Proteome of human pluripotent stem cell-derived cardiomyocytes one hour after mock transfection (rows 1–227 of 3187)

Cardiomyocytes were differentiated from human pluripotent stem cells, grown as a two-dimensional monolayer and exposed to a lipid transfection reagent without any mRNA. They were harvested one hour later as the control for cells given modified mRNA encoding MYC and Cyclin T1. Whole-cell lysates were analysed by label-free mass spectrometry.

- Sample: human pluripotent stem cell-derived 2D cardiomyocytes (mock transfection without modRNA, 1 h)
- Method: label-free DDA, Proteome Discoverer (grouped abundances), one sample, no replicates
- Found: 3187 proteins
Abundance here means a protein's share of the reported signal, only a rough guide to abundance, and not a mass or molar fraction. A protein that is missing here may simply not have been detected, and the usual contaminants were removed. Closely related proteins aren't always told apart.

1. Myosin-7 (MYH7) [P12883] [13%]
2. Actin, aortic smooth muscle (ACTA2) [P62736] [6.5%]
3. Titin (TTN) [Q8WZ42] [3.3%]
4. Glyceraldehyde-3-phosphate dehydrogenase (GAPDH) [P04406] [1.8%]
5. Tropomyosin alpha-1 chain (TPM1) [P09493] [1.5%]
6. Myosin light chain 3 (MYL3) [P08590] [1.1%]
7. Myosin light chain 4 (MYL4) [P12829] [1.1%]
8. Myosin regulatory light chain 2, ventricular/cardiac muscle isoform (MYL2) [P10916] [1%]
9. Elongation factor 1-alpha 1 (EEF1A1) [P68104] [0.96%]
10. Alpha-actinin-2 (ACTN2) [P35609] [0.86%]
11. Tubulin beta-4B chain (TUBB4B) [P68371] [0.82%]
12. Filamin-C (FLNC) [Q14315] [0.81%]
13. ATP synthase F(1) complex subunit alpha, mitochondrial (ATP5F1A) [P25705] [0.72%]
14. ATP synthase F(1) complex subunit beta, mitochondrial (ATP5F1B) [P06576] [0.66%]
15. Spectrin alpha chain, non-erythrocytic 1 (SPTAN1) [Q13813] [0.65%]
16. Neuroblast differentiation-associated protein AHNAK (AHNAK) [Q09666] [0.64%]
17. Fructose-bisphosphate aldolase A (ALDOA) [P04075] [0.63%]
18. Pyruvate kinase PKM (PKM) [P14618] [0.58%]
19. ADP/ATP translocase 2 (SLC25A5) [P05141] [0.56%]
20. Heat shock protein HSP 90-alpha (HSP90AA1) [P07900] [0.55%]
21. Triosephosphate isomerase (TPI1) [P60174] [0.54%]
22. Troponin I, slow skeletal muscle (TNNI1) [P19237] [0.54%]
23. Troponin T, cardiac muscle (TNNT2) [P45379] [0.53%]
24. 60 kDa heat shock protein, mitochondrial (HSPD1) [P10809] [0.53%]
25. Tubulin alpha-1A chain (TUBA1A) [Q71U36] [0.53%]
26. Alpha-enolase (ENO1) [P06733] [0.52%]
27. Xin actin-binding repeat-containing protein 1 (XIRP1) [Q702N8] [0.51%]
28. Myosin-binding protein C, cardiac-type (MYBPC3) [Q14896] [0.5%]
29. Malate dehydrogenase, cytoplasmic (MDH1) [P40925] [0.49%]
30. Heat shock protein beta-1 (HSPB1) [P04792] [0.46%]
31. L-lactate dehydrogenase B chain (LDHB) [P07195] [0.46%]
32. Fatty acid-binding protein, heart (FABP3) [P05413] [0.45%]
33. Isocitrate dehydrogenase [NADP], mitochondrial (IDH2) [P48735] [0.45%]
34. Actin, alpha skeletal muscle (ACTA1) [P68133] [0.41%]
35. Spectrin beta chain, non-erythrocytic 1 (SPTBN1) [Q01082] [0.41%]
36. L-lactate dehydrogenase A chain (LDHA) [P00338] [0.41%]
37. Transgelin (TAGLN) [Q01995] [0.4%]
38. Annexin A6 (ANXA6) [P08133] [0.39%]
39. Heat shock cognate 71 kDa protein (HSPA8) [P11142] [0.38%]
40. Phosphoglycerate kinase 1 (PGK1) [P00558] [0.36%]
41. Phosphoglycerate mutase 1 (PGAM1) [P18669] [0.35%]
42. Endoplasmic reticulum chaperone BiP (HSPA5) [P11021] [0.35%]
43. Vimentin (VIM) [P08670] [0.34%]
44. Hexokinase-1 (HK1) [P19367] [0.33%]
45. Aconitate hydratase, mitochondrial (ACO2) [Q99798] [0.33%]
46. Troponin C, slow skeletal and cardiac muscles (TNNC1) [P63316] [0.32%]
47. Histone H4 (H4C1) [P62805] [0.32%]
48. Elongation factor 2 (EEF2) [P13639] [0.31%]
49. 14-3-3 protein epsilon (YWHAE) [P62258] [0.31%]
50. Malate dehydrogenase, mitochondrial (MDH2) [P40926] [0.3%]
51. Heterogeneous nuclear ribonucleoproteins A2/B1 (HNRNPA2B1) [P22626] [0.29%]
52. Sarcoplasmic/endoplasmic reticulum calcium ATPase 2 (ATP2A2) [P16615] [0.29%]
53. ATP-dependent 6-phosphofructokinase, platelet type (PFKP) [Q01813] [0.27%]
54. 14-3-3 protein zeta/delta (YWHAZ) [P63104] [0.27%]
55. Cysteine and glycine-rich protein 3 (CSRP3) [P50461] [0.27%]
56. Dolichyl-diphosphooligosaccharide--protein glycosyltransferase subunit 1 (RPN1) [P04843] [0.27%]
57. Prelamin-A/C (LMNA) [P02545] [0.26%]
58. Solute carrier family 25 member 3 (SLC25A3) [Q00325] [0.26%]
59. Aldo-keto reductase family 1 member B1 (AKR1B1) [P15121] [0.26%]
60. Myosin regulatory light chain 2, atrial isoform (MYL7) [Q01449] [0.25%]
61. Nestin (NES) [P48681] [0.25%]
62. Sorbin and SH3 domain-containing protein 2 (SORBS2) [O94875] [0.25%]
63. Annexin A2 (ANXA2) [P07355] [0.25%]
64. Desmin (DES) [P17661] [0.24%]
65. Cytochrome b-c1 complex subunit 7 (UQCRB) [P14927] [0.24%]
66. Protein unc-45 homolog B (UNC45B) [Q8IWX7] [0.23%]
67. PDZ and LIM domain protein 5 (PDLIM5) [Q96HC4] [0.23%]
68. Sodium/potassium-transporting ATPase subunit alpha-1 (ATP1A1) [P05023] [0.23%]
69. Elongation factor Tu, mitochondrial (TUFM) [P49411] [0.23%]
70. Vinculin (VCL) [P18206] [0.22%]
71. Profilin-1 (PFN1) [P07737] [0.22%]
72. Peroxiredoxin-2 (PRDX2) [P32119] [0.22%]
73. Glucose-6-phosphate isomerase (GPI) [P06744] [0.22%]
74. Actin, cytoplasmic 1 (ACTB) [P60709] [0.22%]
75. LIM domain-binding protein 3 (LDB3) [O75112] [0.21%]
76. Heterogeneous nuclear ribonucleoprotein K (HNRNPK) [P61978] [0.21%]
77. Histone H2A type 3 (H2AC25) [Q7L7L0] [0.21%]
78. Protein-glutamine gamma-glutamyltransferase 2 (TGM2) [P21980] [0.21%]
79. Cytoplasmic dynein 1 heavy chain 1 (DYNC1H1) [Q14204] [0.2%]
80. UTP--glucose-1-phosphate uridylyltransferase (UGP2) [Q16851] [0.2%]
81. Citrate synthase, mitochondrial (CS) [O75390] [0.2%]
82. Cofilin-1 (CFL1) [P23528] [0.19%]
83. Aspartate aminotransferase, cytoplasmic (GOT1) [P17174] [0.19%]
84. Myosin-10 (MYH10) [P35580] [0.19%]
85. Ezrin (EZR) [P15311] [0.18%]
86. Creatine kinase M-type (CKM) [P06732] [0.18%]
87. Myosin-9 (MYH9) [P35579] [0.18%]
88. Cytochrome c oxidase subunit 4 isoform 1, mitochondrial (COX4I1) [P13073] [0.18%]
89. Non-selective voltage-gated ion channel VDAC1 (VDAC1) [P21796] [0.17%]
90. Trifunctional enzyme subunit alpha, mitochondrial (HADHA) [P40939] [0.17%]
91. Clathrin heavy chain 1 (CLTC) [Q00610] [0.17%]
92. Cytochrome c (CYCS) [P99999] [0.17%]
93. Myomesin-1 (MYOM1) [P52179] [0.17%]
94. Glycogen phosphorylase, brain form (PYGB) [P11216] [0.16%]
95. Beta-enolase (ENO3) [P13929] [0.16%]
96. Keratin, type II cytoskeletal 8 (KRT8) [P05787] [0.16%]
97. WD repeat-containing protein 1 (WDR1) [O75083] [0.16%]
98. Calreticulin (CALR) [P27797] [0.16%]
99. Heat shock protein HSP 90-beta (HSP90AB1) [P08238] [0.16%]
100. Protein disulfide-isomerase (P4HB) [P07237] [0.16%]
101. Alpha-actinin-1 (ACTN1) [P12814] [0.15%]
102. Plectin (PLEC) [Q15149] [0.15%]
103. Protein disulfide-isomerase A3 (PDIA3) [P30101] [0.15%]
104. ATP synthase peripheral stalk subunit b, mitochondrial (ATP5PB) [P24539] [0.15%]
105. Stress-70 protein, mitochondrial (HSPA9) [P38646] [0.15%]
106. Reticulon-4 (RTN4) [Q9NQC3] [0.15%]
107. Nebulette (NEBL) [O76041] [0.15%]
108. Tubulin beta chain (TUBB) [P07437] [0.14%]
109. Dihydropyrimidinase-related protein 3 (DPYSL3) [Q14195] [0.14%]
110. Fatty acid synthase (FASN) [P49327] [0.14%]
111. Endoplasmin (HSP90B1) [P14625] [0.14%]
112. Transitional endoplasmic reticulum ATPase (VCP) [P55072] [0.14%]
113. Histone H2B type 2-E (H2BC21) [Q16778] [0.14%]
114. Heat shock protein beta-7 (HSPB7) [Q9UBY9] [0.13%]
115. Talin-1 (TLN1) [Q9Y490] [0.13%]
116. Dihydrolipoyl dehydrogenase, mitochondrial (DLD) [P09622] [0.13%]
117. Heterogeneous nuclear ribonucleoprotein M (HNRNPM) [P52272] [0.13%]
118. Alpha-crystallin B chain (CRYAB) [P02511] [0.13%]
119. Nucleophosmin (NPM1) [P06748] [0.13%]
120. NAD(P) transhydrogenase, mitochondrial (NNT) [Q13423] [0.13%]
121. Non-selective voltage-gated ion channel VDAC2 (VDAC2) [P45880] [0.13%]
122. Synaptopodin 2-like protein (SYNPO2L) [Q9H987] [0.13%]
123. Trifunctional enzyme subunit beta, mitochondrial (HADHB) [P55084] [0.12%]
124. Small ribosomal subunit protein eS19 (RPS19) [P39019] [0.12%]
125. Peroxiredoxin-6 (PRDX6) [P30041] [0.12%]
126. Four and a half LIM domains protein 2 (FHL2) [Q14192] [0.12%]
127. DNA-dependent protein kinase catalytic subunit (PRKDC) [P78527] [0.12%]
128. 14-3-3 protein theta (YWHAQ) [P27348] [0.12%]
129. ATP synthase F(1) complex subunit gamma, mitochondrial (ATP5F1C) [P36542] [0.12%]
130. Serpin H1 (SERPINH1) [P50454] [0.12%]
131. Microtubule-associated protein 1S (MAP1S) [Q66K74] [0.12%]
132. Phosphoglucomutase-1 (PGM1) [P36871] [0.11%]
133. Fascin (FSCN1) [Q16658] [0.11%]
134. 10 kDa heat shock protein, mitochondrial (HSPE1) [P61604] [0.11%]
135. ATP synthase peripheral stalk subunit OSCP, mitochondrial (ATP5PO) [P48047] [0.11%]
136. Adenosylhomocysteinase (AHCY) [P23526] [0.11%]
137. High mobility group protein B1 (HMGB1) [P09429] [0.11%]
138. Cytochrome b-c1 complex subunit 1, mitochondrial (UQCRC1) [P31930] [0.11%]
139. Unconventional myosin-XVIIIa (MYO18A) [Q92614] [0.11%]
140. Histone H1.3 (H1-3) [P16402] [0.11%]
141. T-complex protein 1 subunit epsilon (CCT5) [P48643] [0.11%]
142. Keratin, type I cytoskeletal 18 (KRT18) [P05783] [0.11%]
143. 2-oxoglutarate dehydrogenase complex component E1 (OGDH) [Q02218] [0.11%]
144. Elongation factor 1-gamma (EEF1G) [P26641] [0.11%]
145. Apolipoprotein E (APOE) [P02649] [0.11%]
146. Supervillin (SVIL) [O95425] [0.1%]
147. ATP synthase peripheral stalk subunit d, mitochondrial (ATP5PD) [O75947] [0.1%]
148. Myozenin-2 (MYOZ2) [Q9NPC6] [0.1%]
149. Myosin-6 (MYH6) [P13533] [0.1%]
150. Calcium/calmodulin-dependent protein kinase type II subunit delta (CAMK2D) [Q13557] [0.1%]
151. Nucleoside diphosphate kinase B (NME2) [P22392] [0.1%]
152. Leucine-rich PPR motif-containing protein, mitochondrial (LRPPRC) [P42704] [0.1%]
153. MICOS complex subunit MIC60 (IMMT) [Q16891] [0.1%]
154. Large ribosomal subunit protein eL6 (RPL6) [Q02878] [0.099%]
155. Desmoplakin (DSP) [P15924] [0.098%]
156. Ubiquitin-like modifier-activating enzyme 1 (UBA1) [P22314] [0.096%]
157. Rab GDP dissociation inhibitor beta (GDI2) [P50395] [0.096%]
158. Heterogeneous nuclear ribonucleoprotein U (HNRNPU) [Q00839] [0.095%]
159. Ubiquitin-ribosomal protein eS31 fusion protein (RPS27A) [P62979] [0.095%]
160. Fumarate hydratase, mitochondrial (FH) [P07954] [0.094%]
161. Thioredoxin-dependent peroxide reductase, mitochondrial (PRDX3) [P30048] [0.093%]
162. Nucleolin (NCL) [P19338] [0.093%]
163. Cysteine-rich protein 2 (CRIP2) [P52943] [0.093%]
164. Obscurin (OBSCN) [Q5VST9] [0.092%]
165. Annexin A5 (ANXA5) [P08758] [0.092%]
166. Stress-induced-phosphoprotein 1 (STIP1) [P31948] [0.092%]
167. ADP/ATP translocase 1 (SLC25A4) [P12235] [0.091%]
168. Cysteine-rich protein 1 (CRIP1) [P50238] [0.09%]
169. Non-POU domain-containing octamer-binding protein (NONO) [Q15233] [0.089%]
170. Prohibitin-2 (PHB2) [Q99623] [0.089%]
171. Parkinson disease protein 7 (PARK7) [Q99497] [0.089%]
172. Nexilin (NEXN) [Q0ZGT2] [0.089%]
173. Microtubule-associated protein 4 (MAP4) [P27816] [0.087%]
174. Lamin-B1 (LMNB1) [P20700] [0.084%]
175. Succinate dehydrogenase [ubiquinone] flavoprotein subunit, mitochondrial (SDHA) [P31040] [0.083%]
176. Prohibitin 1 (PHB1) [P35232] [0.083%]
177. Calnexin (CANX) [P27824] [0.083%]
178. Heat shock 70 kDa protein 1B (HSPA1B) [P0DMV9] [0.083%]
179. PDZ and LIM domain protein 1 (PDLIM1) [O00151] [0.083%]
180. Heterogeneous nuclear ribonucleoprotein A1 (HNRNPA1) [P09651] [0.082%]
181. Plakophilin-2 (PKP2) [Q99959] [0.082%]
182. Cytochrome c oxidase subunit 5A, mitochondrial (COX5A) [P20674] [0.08%]
183. Phosphatidylethanolamine-binding protein 1 (PEBP1) [P30086] [0.079%]
184. T-complex protein 1 subunit theta (CCT8) [P50990] [0.079%]
185. Poly(rC)-binding protein 1 (PCBP1) [Q15365] [0.079%]
186. Neural cell adhesion molecule 1 (NCAM1) [P13591] [0.079%]
187. Calponin-1 (CNN1) [P51911] [0.079%]
188. Serine/threonine-protein phosphatase 2A 65 kDa regulatory subunit A alpha isoform (PPP2R1A) [P30153] [0.078%]
189. Integrin beta-1 (ITGB1) [P05556] [0.078%]
190. Histone H1.5 (H1-5) [P16401] [0.078%]
191. Large ribosomal subunit protein eL8 (RPL7A) [P62424] [0.077%]
192. T-complex protein 1 subunit beta (CCT2) [P78371] [0.077%]
193. Pyruvate dehydrogenase E1 component subunit beta, mitochondrial (PDHB) [P11177] [0.077%]
194. Cytochrome b-c1 complex subunit 2, mitochondrial (UQCRC2) [P22695] [0.077%]
195. Tight junction protein 1 (TJP1) [Q07157] [0.076%]
196. T-complex protein 1 subunit alpha (TCP1) [P17987] [0.076%]
197. Small ribosomal subunit protein eS1 (RPS3A) [P61247] [0.076%]
198. Matrin-3 (MATR3) [P43243] [0.076%]
199. Small ribosomal subunit protein eS4, X isoform (RPS4X) [P62701] [0.075%]
200. Catenin alpha-1 (CTNNA1) [P35221] [0.075%]
201. Eukaryotic initiation factor 4A-I (EIF4A1) [P60842] [0.073%]
202. Creatine kinase B-type (CKB) [P12277] [0.073%]
203. Troponin I, cardiac muscle (TNNI3) [P19429] [0.073%]
204. Annexin A3 (ANXA3) [P12429] [0.072%]
205. ATP-dependent 6-phosphofructokinase, muscle type (PFKM) [P08237] [0.072%]
206. Rho GTPase-activating protein 1 (ARHGAP1) [Q07960] [0.072%]
207. Peptidyl-prolyl cis-trans isomerase B (PPIB) [P23284] [0.071%]
208. Electron transfer flavoprotein subunit beta (ETFB) [P38117] [0.07%]
209. ATP synthase F(1) complex subunit delta, mitochondrial (ATP5F1D) [P30049] [0.069%]
210. Alpha-actinin-4 (ACTN4) [O43707] [0.069%]
211. Adenylyl cyclase-associated protein 2 (CAP2) [P40123] [0.068%]
212. Calmodulin-3 (CALM3) [P0DP25] [0.068%]
213. Large ribosomal subunit protein uL4 (RPL4) [P36578] [0.068%]
214. Importin subunit beta-1 (KPNB1) [Q14974] [0.068%]
215. Sarcoplasmic reticulum histidine-rich calcium-binding protein (HRC) [P23327] [0.067%]
216. Annexin A1 (ANXA1) [P04083] [0.067%]
217. Microtubule-actin cross-linking factor 1, isoforms 1/2/3/4/5 (MACF1) [Q9UPN3] [0.067%]
218. Filamin-A (FLNA) [P21333] [0.067%]
219. Insulin-like growth factor 2 mRNA-binding protein 1 (IGF2BP1) [Q9NZI8] [0.067%]
220. 14-3-3 protein beta/alpha (YWHAB) [P31946] [0.067%]
221. Large ribosomal subunit protein uL30 (RPL7) [P18124] [0.066%]
222. Moesin (MSN) [P26038] [0.066%]
223. Chloride intracellular channel protein 4 (CLIC4) [Q9Y696] [0.066%]
224. Small ribosomal subunit protein uS5 (RPS2) [P15880] [0.066%]
225. X-ray repair cross-complementing protein 6 (XRCC6) [P12956] [0.066%]
226. Cytochrome c oxidase subunit 2 (MT-CO2) [P00403] [0.065%]
227. Sodium/potassium-transporting ATPase subunit beta-1 (ATP1B1) [P05026] [0.065%]

The most abundant proteins are sarcomeric: beta-myosin heavy chain (MYH7), titin, tropomyosin, ventricular and atrial myosin light chains, alpha-actinin-2 and cardiac troponin T, as expected for cardiomyocytes. Slow skeletal troponin I (TNNI1) is more prominent than the adult cardiac form, a common sign of the immature, fetal-like state of stem cell-derived cardiomyocytes. Smooth muscle actin (ACTA2) ranks very high, which is also typical of immature cardiomyocytes, though some of its signal may come from peptides shared with other actins.